# NCU03795 – Cell division control protein 12 in Neurospora crassa [Q1K7H5]

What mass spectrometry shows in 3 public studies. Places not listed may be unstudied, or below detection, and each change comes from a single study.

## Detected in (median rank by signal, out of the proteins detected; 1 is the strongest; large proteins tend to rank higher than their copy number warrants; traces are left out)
• mycelium  no. 390 of 3600 (1 study)
• cultured cells  no. 450 of 3200 (2 studies, 430 to 480)
• conidia  no. 590 of 3600 (1 study)